# CELE_R11H6.4 Shugoshin_C domain-containing protein in Caenorhabditis elegans

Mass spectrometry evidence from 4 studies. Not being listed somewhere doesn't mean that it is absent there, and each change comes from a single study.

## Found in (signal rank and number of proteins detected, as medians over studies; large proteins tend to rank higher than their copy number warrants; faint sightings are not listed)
young adult  rank 3000 of 5400 (1 study)
whole organism  rank 3300 of 4800 (2 studies, 3100 to 3500)

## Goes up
day 5 vs day 1 of adulthood, wild type [whole adult C. elegans worms]: 1.9x (n=4)
daf-2(e1370) vs wild type, both at day 15 of adulthood [whole adult C. elegans worms]: 3.6x (n=4)